Title: Capn7 (Calpain-7), Mus musculus [Q9R1S8]

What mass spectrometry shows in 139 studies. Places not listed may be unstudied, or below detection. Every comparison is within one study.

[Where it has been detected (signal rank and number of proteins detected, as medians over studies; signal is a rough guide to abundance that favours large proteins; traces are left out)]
- T-cell blasts; rank 1500 of 4100 (1 study)
- cardiomyocytes; rank 2100 of 5800 (2 studies, 1800 to 2300)
- spinal cord macrophages; rank 2600 of 8400 (1 study)
- primary neurons; rank 2700 of 9200 (1 study)
- muscle stem cells; rank 2500 of 6900 (1 study)
- late 2-cell embryo; rank 2200 of 5200 (2 studies, 1100 to 3200)
- colon epithelial cells; rank 2700 of 7700 (1 study)
- heart left ventricle; rank 2200 of 5100 (2 studies, 2100 to 2300)
- MII oocytes; rank 2200 of 5200 (2 studies, 1300 to 3100)
- spermatocytes; rank 2600 of 7000 (1 study)
- late 1-cell embryo; rank 2300 of 5200 (2 studies, 1300 to 3300)
- lens fiber cells; rank 1600 of 2300 (1 study)
- oocytes; rank 2000 of 3600 (3 studies, 840 to 2300)
- right ventricle; rank 2400 of 5100 (1 study)
- thoracic aorta; rank 3100 of 7900 (1 study)
- podocytes; rank 3000 of 7400 (1 study)
- microglia; rank 3000 of 7400 (3 studies, 2600 to 6300)
- full-grown oocytes; rank 2300 of 3800 (2 studies, 2200 to 2300)
- Paneth cells; rank 2500 of 4600 (1 study)
- midbrain; rank 2700 of 5100 (1 study)
- glomeruli; rank 3700 of 9700 (1 study)
- Paneth cells (Mus musculus with Salmonella enterica); rank 2600 of 4600 (1 study)
- preosteoclasts; rank 2900 of 5600 (1 study)
- gonadal white adipocytes; rank 3400 of 7600 (1 study)
- left atrium; rank 2800 of 5300 (2 studies, 2600 to 3100)
- activated B cells; rank 3400 of 7800 (2 studies, 3400 to 3500)
- dorsal root ganglion; rank 3700 of 8800 (2 studies, 3200 to 4300)
- mini-oocytes; rank 3200 of 6000 (1 study)
- B cells; rank 3500 of 7200 (2 studies, 2700 to 4400)
- right atrium; rank 3100 of 5500 (2 studies, 2700 to 3400)
- cortical neurons; rank 3300 of 5900 (4 studies, 3100 to 4000)
- thalamus; rank 4000 of 8800 (1 study)
- retina; rank 3500 of 6700 (4 studies, 3100 to 3900)
- heart; rank 3300 of 6000 (5 studies, 1400 to 5000)
- kidney; rank 3700 of 7400 (3 studies, 2100 to 4100)
- hippocampus; rank 3500 of 6600 (6 studies, 820 to 4900)
- soleus muscle; rank 3100 of 4900 (2 studies, 2900 to 3200)
- prefrontal cortex; rank 3100 of 5100 (1 study)
- pancreas; rank 3800 of 7400 (2 studies, 3300 to 4400)
- hypothalamus; rank 3800 of 7100 (2 studies, 3000 to 4600)
- striatum; rank 3700 of 6500 (3 studies, 2900 to 4200)
- cortical neurons (Mus musculus with West Nile virus); rank 3200 of 4800 (1 study)
- left ventricle; rank 3200 of 4900 (3 studies, 2400 to 3200)
- bone marrow inflammatory monocytes; rank 3800 of 6700 (1 study)
- cerebral cortex; rank 4100 of 7700 (2 studies, 4100 to 4200)
- liver; rank 4000 of 7200 (15 studies, middle half 3700 to 4600)
- brain; rank 4100 of 6900 (13 studies, middle half 3800 to 4400)
- visceral adipose tissue; rank 4600 of 8700 (1 study)
- sciatic nerve; rank 4200 of 7000 (3 studies, 3100 to 4900)
- spermatogonia; rank 4200 of 7300 (1 study)
- CD4+ T cells; rank 4200 of 7100 (3 studies, 4200 to 5200)
- bone marrow-derived macrophages; rank 4500 of 7800 (3 studies, 3300 to 4700)
- subcutaneous adipose tissue; rank 4800 of 8700 (1 study)
- Th2 cells; rank 4300 of 7200 (2 studies, 4300 to 4400)
- C2C12 cells; rank 4300 of 7200 (1 study)
- tenocytes; rank 4000 of 6200 (1 study)
- cytotoxic T cells; rank 4200 of 6600 (1 study)
- embryonic fibroblasts; rank 4700 of 8300 (4 studies, 4400 to 5200)
- MutuDC cells; rank 4200 of 6400 (1 study)
- embryonic stem cells; rank 4500 of 7200 (3 studies, 2800 to 4900)
- blood progenitor cells; rank 4800 of 8300 (1 study)
- lung; rank 5000 of 8800 (4 studies, 4000 to 6300)
- CD8+ T cells; rank 4500 of 6800 (3 studies, 4400 to 5300)
- stomach; rank 4800 of 7700 (3 studies, 4400 to 5000)
- colon; rank 5200 of 8700 (2 studies, 4600 to 5700)
- neuroblastoma tumor; rank 5000 of 8200 (2 studies, 4400 to 5600)
- thymus; rank 5000 of 7900 (2 studies, 4700 to 5200)
- hepatoma cells; rank 5300 of 8600 (1 study)
- lymph node T cells; rank 4800 of 7000 (1 study)
- jejunum; rank 5000 of 7600 (2 studies, 3600 to 6500)
- kidney glomerulus; rank 5500 of 8800 (1 study)
- testis; rank 5400 of 8400 (3 studies, 4500 to 6000)
- IMG microglial cells; rank 5300 of 7700 (2 studies, 5000 to 5500)
- hippocampal neurons; rank 5400 of 8000 (1 study)
- spleen; rank 5700 of 8600 (3 studies, 4700 to 5700)

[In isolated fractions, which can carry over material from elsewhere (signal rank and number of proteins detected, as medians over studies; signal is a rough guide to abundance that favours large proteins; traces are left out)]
- T-cell blasts, exosomes; rank 100 of 3500 (1 study)
- T-cell blasts, T-cell immunological synaptosomes; rank 810 of 3300 (1 study)

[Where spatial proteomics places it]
- cytoplasm (UniProt gives nucleus); liver

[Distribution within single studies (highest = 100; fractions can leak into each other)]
- dorsal root ganglion 100, dorsal spinal cord 88, sciatic nerve 56, paw skin 36
- fractions of 4T1 cells: small extracellular vesicles 100, blebbisomes 18, large extracellular vesicles 16, motile vesicles 15, down to 2800 g pellet 9

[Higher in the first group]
- anti-IgM + anti-CD40 + IL-4 (40 h) vs naive [B cells purified from lymph nodes of adult C57BL/6 mice]: 1.8x (n=3)
- CD3/CD28 stimulation for 48 h vs not stimulated, Foxk1 knockout [CD8+ T cells from wild-type mice]: 1.7x (n=4)
- IL-4 and IL-33 vs untreated [cultured primary mouse mast cells]: 1.5x (n=4)
- postnatal day 15 vs day 10 [oocytes isolated from mouse ovaries]: 1.9x (n=6)
- round spermatids vs late diplotene spermatocytes [sorted male germ cells from mouse testis]: 4.8x (n=3)
- 4 weeks vs 1 week of age [spleen of C57BL/6J mice]: 1.8x (n=10)

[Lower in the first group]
- 4F mini-oocytes (day 21) vs in vivo fully grown oocytes [oocyte-like cells (mini-oocytes) induced in culture from mouse embryonic stem cells vs fully grown oocytes collected from ovaries of mice]: 1.8x (n=3)
- 8F mini-oocytes (day 21) vs in vivo fully grown oocytes [oocyte-like cells (mini-oocytes) induced in culture from mouse embryonic stem cells vs fully grown oocytes collected from ovaries of mice]: 2.1x (n=3)
- low-pain neuromas vs uninjured intact nerves [sciatic nerve tissue of adult mice]: 1.4x (n=6)
- high-pain neuromas vs uninjured intact nerves [sciatic nerve tissue of adult mice]: 1.4x (n=6)
- zygotene vs leptotene spermatocytes [sorted male germ cells from mouse testis]: 2.1x (n=3)
- early pachytene vs zygotene spermatocytes [sorted male germ cells from mouse testis]: 2.5x (n=3)

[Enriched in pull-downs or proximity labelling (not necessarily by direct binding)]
- Anxa1-Cre APEX2 pull-down vs Cre-negative control, Lrrk2 G2019S vehicle [streptavidin pull-downs of APEX2-biotinylated proteins from the striatum of adult mice with Anxa1-Cre-targeted dopamine axons]: quantified only in G2019S vehicle (n=3)
- Anxa1-Cre APEX2 pull-down vs Cre-negative control, Lrrk2 G2019S vehicle [streptavidin pull-downs of APEX2-biotinylated proteins from the substantia nigra pars compacta of adult mice with Anxa1-Cre-targeted dopamine neurons]: quantified only in G2019S vehicle (n=3)

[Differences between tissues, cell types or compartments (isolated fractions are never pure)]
- MoVes vs small EVs [extracellular vesicles from mouse 4T1 breast cancer cells]: 5.9x lower (n=3)
- exosomes vs parental cell lysate [Mus musculus T-cell blasts]: 1.9x higher (n=3)
- exosomes vs parental cell lysate [Mus musculus T-cell blasts]: 43x higher (n=3)